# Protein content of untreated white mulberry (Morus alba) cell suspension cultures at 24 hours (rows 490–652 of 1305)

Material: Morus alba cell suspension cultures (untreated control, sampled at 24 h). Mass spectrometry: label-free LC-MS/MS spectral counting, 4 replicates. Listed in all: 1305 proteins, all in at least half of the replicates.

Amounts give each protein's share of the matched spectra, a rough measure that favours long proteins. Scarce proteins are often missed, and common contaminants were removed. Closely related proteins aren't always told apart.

* L484_027106 – 2-hydroxyacyl-CoA lyase [0.06%]
* L484_016433 – Transcription factor Pur-alpha 1 [0.06%]
* L484_000089 – Large ribosomal subunit protein uL15/eL18 domain-containing protein [0.06%]
* L484_012558 – Indole-3-glycerol phosphate lyase [0.059%]
* L484_002595 – Caffeic acid 3-O-methyltransferase [0.059%]
* L484_002067 – Glycine-rich RNA-binding protein 2 [0.059%]
* L484_021686 – 40S ribosomal protein S14-3 [0.059%]
* L484_006708 – 2-C-methyl-D-erythritol 2,4-cyclodiphosphate synthase [0.059%]
* L484_014870 – MPN domain-containing protein [0.057%]
* L484_023520 – ATPase family AAA domain-containing protein 3 [0.057%]
* L484_003436 – 5-methyltetrahydropteroyltriglutamate--homocysteine S-methyltransferase [0.057%]
* L484_015725 – Eukaryotic translation initiation factor 5A-4 [0.057%]
* L484_023537 – 40S ribosomal protein S21 [0.057%]
* L484_003952 – PLAT domain-containing protein [0.057%]
* L484_003301 – 40S ribosomal protein S12 [0.056%]
* L484_021680 – DUF642 domain-containing protein [0.056%]
* L484_003661 – Lactoylglutathione lyase [0.056%]
* L484_021576 – Serine/arginine-rich splicing factor 2 [0.056%]
* L484_008025 – ATP synthase subunit delta', mitochondrial [0.055%]
* L484_001332 – Single-stranded DNA binding protein Ssb-like OB fold domain-containing protein [0.055%]
* L484_004042 – Eukaryotic translation initiation factor 4C [0.055%]
* L484_013723 – Homoserine kinase [0.055%]
* L484_017695 – 31 kDa ribonucleoprotein [0.055%]
* L484_009528 – 40S ribosomal protein S8 [0.055%]
* L484_003777 – SHSP domain-containing protein [0.055%]
* L484_024265 – Putative aquaporin PIP1-4 [0.055%]
* L484_026378 – EIF3F/CSN6-like C-terminal domain-containing protein [0.054%]
* L484_014601 – pantetheine-phosphate adenylyltransferase [0.054%]
* L484_009480 – RuvB-like helicase [0.054%]
* L484_022727 – Eukaryotic peptide chain release factor GTP-binding subunit [0.054%]
* L484_004864 – indole-3-glycerol-phosphate synthase [0.054%]
* L484_020173 – YbaK/aminoacyl-tRNA synthetase-associated domain-containing protein [0.054%]
* L484_003229 – 5'-methylthioadenosine/S-adenosylhomocysteine nucleosidase 2 [0.054%]
* L484_013818 – 6,7-dimethyl-8-ribityllumazine synthase, chloroplastic [0.054%]
* L484_006897 – Single-stranded DNA-binding protein [0.054%]
* L484_012654 – DNA repair RAD52-like protein [0.054%]
* L484_007270 – La-like protein [0.054%]
* L484_000756 – SHSP domain-containing protein [0.054%]
* L484_023663 – glutathione transferase [0.054%]
* L484_011695 – E1 ubiquitin-activating enzyme [0.053%]
* L484_027335 – WD repeat-containing protein 61 [0.053%]
* L484_025970 – ATP-dependent Clp protease proteolytic subunit [0.052%]
* L484_020747 – Activator of Hsp90 ATPase AHSA1-like N-terminal domain-containing protein [0.052%]
* L484_015352 – Endoglucanase [0.052%]
* L484_027359 – Stress-response A/B barrel domain-containing protein [0.052%]
* PFP-ALPHA – Pyrophosphate--fructose 6-phosphate 1-phosphotransferase subunit alpha [0.052%]
* L484_026110 – Far upstream element-binding protein 3 [0.052%]
* L484_003751 – MORF/ORRM1/DAG-like MORF domain-containing protein [0.051%]
* L484_008884 – Cysteine proteinase RD21a [0.05%]
* L484_012737 – Phospho-2-dehydro-3-deoxyheptonate aldolase [0.05%]
* L484_007390 – Succinyl-CoA ligase [0.05%]
* L484_018783 – Nitrogen regulatory protein P-II-like protein [0.05%]
* L484_019856 – Serine/arginine-rich splicing factor 7 [0.05%]
* L484_019679 – TOM1-like protein 2 [0.049%]
* L484_007342 – Glutaredoxin-dependent peroxiredoxin [0.049%]
* L484_004451 – 5'-nucleotidase surE [0.049%]
* L484_005066 – Glucosidase 2 subunit beta [0.049%]
* L484_004376 – Chaperone surA [0.049%]
* L484_021101 – E2 ubiquitin-conjugating enzyme [0.049%]
* L484_010796 – Uncharacterized protein [0.049%]
* L484_003471 – Caffeic acid 3-O-methyltransferase [0.049%]
* L484_020508 – Protease Do-like 1 [0.049%]
* L484_021745 – Pirin-like protein [0.049%]
* L484_009380 – NADH dehydrogenase [ubiquinone] iron-sulfur protein 4, mitochondrial [0.049%]
* L484_019175 – mRNA-decapping enzyme-like protein [0.049%]
* L484_016604 – 3-hydroxyacyl-[acyl-carrier-protein] dehydratase [0.048%]
* L484_017660 – Glucose-6-phosphate 1-dehydrogenase [0.048%]
* S5FS06 – Ferredoxin--nitrite reductase, chloroplastic [0.048%]
* A0A0G2SJA8 – 14-3-3e protein [0.048%]
* L484_020380 – 60S ribosomal protein L5 [0.048%]
* L484_018995 – Hsc70-interacting protein [0.047%]
* L484_006935 – Ferritin [0.047%]
* L484_013017 – RuvB-like helicase [0.047%]
* L484_003889 – Inhibitor I9 domain-containing protein [0.047%]
* L484_018509 – Coatomer subunit delta [0.047%]
* L484_011230 – Alpha-galactosidase [0.047%]
* L484_019422 – SH3 domain-containing protein [0.047%]
* L484_010834 – Histone H2B [0.047%]
* L484_025857 – Tubulin alpha chain [0.047%]
* L484_005131 – Monothiol glutaredoxin-S15 [0.047%]
* L484_023341 – Phosphorylated carbohydrates phosphatase [0.047%]
* L484_016953 – 4-hydroxy-tetrahydrodipicolinate reductase [0.046%]
* L484_015733 – Arginine/serine-rich-splicing factor RSP40 [0.046%]
* L484_025717 – CobW C-terminal domain-containing protein [0.046%]
* L484_013106 – Succinate-semialdehyde dehydrogenase (Acetylating) [0.046%]
* L484_014113 – 40S ribosomal protein S20-2 [0.046%]
* L484_018939 – peptide-methionine (S)-S-oxide reductase [0.046%]
* MCT – 2-C-methyl-D-erythritol 4-phosphate cytidylyltransferase, chloroplastic [0.046%]
* L484_027294 – DNA repair protein recA-3-like protein [0.046%]
* L484_005476 – 60S ribosomal protein L31 [0.046%]
* L484_011109 – 60S ribosomal protein L18-3 [0.045%]
* L484_015213 – PPPDE domain-containing protein [0.044%]
* L484_020346 – Outer envelope pore protein 37 [0.044%]
* L484_000548 – Large ribosomal subunit protein eL22 [0.044%]
* L484_007204 – Acylpyruvase FAHD1 [0.044%]
* L484_002836 – Short-chain type [0.044%]
* ureG – Urease accessory protein G [0.043%]
* L484_022555 – S-adenosylmethionine synthase [0.043%]
* C9E7B4 – Rubber elongation factor [0.043%]
* L484_008205 – Proteasomal ubiquitin receptor ADRM1 [0.043%]
* L484_025201 – Heat shock cognate 70 kDa protein [0.043%]
* L484_007798 – Glutamate decarboxylase [0.043%]
* L484_015813 – Putative quinone-oxidoreductase-like protein [0.043%]
* L484_001761 – Probable quinone oxidoreductase [0.043%]
* L484_023897 – Malic enzyme [0.043%]
* L484_014621 – Splicing factor U2af large subunit B [0.043%]
* L484_010119 – Gamma carbonic anhydrase-like 2 [0.043%]
* L484_024566 – Putative prefoldin subunit 4 [0.043%]
* L484_009014 – Gamma carbonic anhydrase 1 [0.042%]
* L484_026379 – Eukaryotic translation initiation factor 3 subunit F [0.042%]
* L484_013059 – Thioredoxin-like protein Clot [0.042%]
* L484_012581 – Nuclear pore complex protein [0.042%]
* L484_020152 – Ubiquitin-fold modifier 1 [0.042%]
* L484_009492 – Macrophage migration inhibitory factor-like protein [0.042%]
* L484_025337 – peptidylprolyl isomerase [0.042%]
* L484_022940 – Protein decapping 5 [0.042%]
* L484_019401 – Putative transcription factor PosF21 [0.042%]
* L484_021183 – Deoxyuridine 5'-triphosphate nucleotidohydrolase [0.042%]
* L484_016733 – glucose-6-phosphate 1-epimerase [0.042%]
* L484_027403 – Subtilisin-like protease [0.042%]
* L484_025727 – NADH dehydrogenase [ubiquinone] flavoprotein 2 [0.042%]
* L484_013688 – Uncharacterized protein [0.042%]
* L484_026263 – Protein SEC13-like protein [0.041%]
* L484_000865 – Alcohol dehydrogenase 1 [0.041%]
* L484_016460 – Putative oxidoreductase [0.041%]
* L484_005495 – Complex III subunit II [0.041%]
* L484_001032 – Hypersensitive-induced response protein 1 [0.041%]
* L484_002728 – Polyadenylate-binding protein [0.041%]
* L484_026449 – Peptidyl-prolyl cis-trans isomerase E [0.041%]
* L484_015384 – 1-(5-phosphoribosyl)-5-[(5-phosphoribosylamino)methylideneamino] imidazole-4-carboxamide isomerase HISN3, chloroplastic [0.041%]
* L484_013321 – Acireductone dioxygenase [0.041%]
* L484_020526 – Shaggy-related protein kinase epsilon [0.041%]
* L484_008124 – Charged multivesicular body protein 1 [0.041%]
* L484_014354 – Expansin-like A1 [0.04%]
* L484_017509 – UDP-glucose 4,6-dehydratase [0.04%]
* L484_020364 – Acetolactate synthase small subunit [0.04%]
* L484_001909 – DnaJ protein ERDJ3B [0.04%]
* L484_005710 – Pre-mRNA-processing factor 19 [0.04%]
* L484_021351 – 60S ribosomal protein L11-2 [0.04%]
* L484_011286 – procollagen-proline 4-dioxygenase [0.04%]
* L484_016818 – Pyruvate kinase [0.04%]
* L484_008031 – Heterogeneous nuclear ribonucleoprotein Q [0.04%]
* L484_025932 – histidinol dehydrogenase [0.039%]
* L484_027612 – SHSP domain-containing protein [0.039%]
* L484_004482 – Ubiquitin fusion degradation protein 1-like protein [0.039%]
* L484_000227 – Electron transfer flavoprotein alpha subunit C-terminal domain-containing protein [0.039%]
* L484_007149 – Aspartic proteinase nepenthesin-2 [0.039%]
* L484_002920 – Thioredoxin M4 [0.039%]
* L484_024082 – 3-isopropylmalate dehydratase small subunit [0.039%]
* L484_007710 – Universal stress protein A-like protein [0.039%]
* L484_015324 – RNA-binding protein 8A [0.039%]
* L484_018097 – ATP-dependent Clp protease proteolytic subunit [0.039%]
* L484_027445 – Cysteine proteinase RD21a [0.039%]
* L484_018379 – Carbamoyl phosphate synthase small chain, chloroplastic [0.039%]
* L484_022449 – 4-hydroxy-tetrahydrodipicolinate synthase [0.039%]
* L484_012704 – coproporphyrinogen oxidase [0.039%]
* L484_015016 – Peroxisomal membrane protein PEX14 [0.039%]
* L484_002751 – 30S ribosomal protein S9 [0.038%]
* L484_027414 – Methylthioribose-1-phosphate isomerase [0.038%]
* L484_013447 – GBF-interacting protein 1 N-terminal domain-containing protein [0.038%]
* L484_003256 – 60S acidic ribosomal protein P1-1 [0.038%]
* L484_026638 – SKP1-like protein [0.038%]
* L484_019051 – L-lactate dehydrogenase [0.038%]